Rattus norvegicus Pcnp (PEST proteolytic signal-containing nuclear protein)

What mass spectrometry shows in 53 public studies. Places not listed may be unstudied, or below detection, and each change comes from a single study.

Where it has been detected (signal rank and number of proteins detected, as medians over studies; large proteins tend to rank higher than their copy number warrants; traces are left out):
  cultured neuronal cells	#740 of 6300 (1 study)
  heart primordium	#850 of 7200 (1 study)
  PC12 cells	#690 of 3600 (3 studies, 560 to 1600)
  cerebellum molecular layer	#920 of 5100 (1 study)
  primitive heart tube	#1200 of 7100 (1 study)
  spinal cord	#1200 of 6000 (2 studies, 120 to 2400)
  spermatocytes	#1100 of 4300 (1 study)
  spermatids	#1100 of 4200 (1 study)
  INS-1E cells	#1400 of 6300 (2 studies, 1300 to 1600)
  spleen	#950 of 2600 (1 study)
  cerebellar white matter	#1300 of 4900 (1 study)
  INS-1 832/13 cells	#1200 of 3200 (1 study)
  heart	#1400 of 4400 (5 studies, 1200 to 4300)
  liver	#1400 of 3600 (4 studies, 990 to 2600)
  cardiomyocytes	#1600 of 4700 (2 studies, 870 to 2400)
  submandibular gland	#1700 of 4700 (1 study)
  visual cortex	#1200 of 1900 (1 study)
  Sertoli cells	#1800 of 4400 (1 study)
  lateral septum	#1800 of 3800 (1 study)
  brain	#1900 of 3900 (3 studies, 1400 to 3800)
  testis	#1700 of 3000 (4 studies, 1300 to 2200)
  lung	#2200 of 5100 (3 studies, 1400 to 3000)
  oligodendrocyte precursor cells	#1900 of 3400 (1 study)
  INS-1 cells	#2300 of 5000 (1 study)
  heart left ventricle	#1900 of 3300 (1 study)
  hippocampus	#2900 of 6800 (4 studies, 1700 to 3200)
  right atrium	#2700 of 5700 (1 study)
  kidney	#2800 of 6200 (4 studies, 1600 to 3200)
  right ventricle	#2700 of 5300 (1 study)
  bone marrow mesenchymal stromal cells	#3200 of 7300 (1 study)
  left atrium	#2800 of 5600 (1 study)
  atrial cardiomyocytes	#2500 of 4400 (1 study)
  RCS cells	#2200 of 3400 (1 study)
  frontal cortex	#2900 of 5800 (2 studies, 1600 to 4200)
  cortical neurons	#2300 of 3300 (2 studies, 1300 to 3300)
  nucleus accumbens	#3100 of 5900 (2 studies, 3000 to 3200)
  left ventricle	#3000 of 5400 (1 study)
  glomerulus	#3300 of 6200 (1 study)
  R28 cells	#2800 of 4200 (1 study)
  kidney tubules	#3400 of 5900 (1 study)
  neurointermediate lobe of pituitary	#3800 of 7400 (2 studies)

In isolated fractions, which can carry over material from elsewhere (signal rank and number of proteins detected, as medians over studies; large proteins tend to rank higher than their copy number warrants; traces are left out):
  cultured neuronal cells, culture medium	#510 of 2900 (1 study)
  INS-1E cells, cytoplasm	#840 of 6800 (1 study)

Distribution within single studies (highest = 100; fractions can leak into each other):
  spleen 100, testis 63, liver 57, heart 52, down to brain 26
  fractions of INS-1E cells: cytoplasm 100, whole 36, nucleus 4, membranes 3

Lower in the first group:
  ATG5 knockout vs wild type — rat PC12 cells (total cell lysate) — 1.5× (n=3)

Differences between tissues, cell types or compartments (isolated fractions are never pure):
  defect callus with scaffold vs contralateral bone, diabetic rats, 21 days — femoral bone tissue of rats — 2.1× higher (n=4)
  cytoplasm vs total lysate — Rattus norvegicus INS-1E cells — 2× higher (n=3)
  membrane fraction vs total lysate — Rattus norvegicus INS-1E cells — 13× lower (n=3)
  nucleus vs total lysate — Rattus norvegicus INS-1E cells — 8.4× lower (n=3)
  liver vs brain — Rattus norvegicus — 2.1× higher (n=8, technical repeats)
  testis vs liver, both fresh frozen — Rattus norvegicus — 2.3× higher (n=4)
  testis vs kidney — Rattus norvegicus — 1.5× higher (n=4)

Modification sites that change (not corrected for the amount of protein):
  S158 phosphorylation (Q7TP40): aripiprazole vs untreated — differentiated rat L6 myotubes — 2.3× lower (n=4)
  S158 phosphorylation (Q7TP40): TPA vs untreated — differentiated rat L6 myotubes — 2.5× higher (n=3)
  S158 phosphorylation (Q7TP40): hyperosmotic stress vs untreated — differentiated rat L6 myotubes — 4.5× higher (n=3)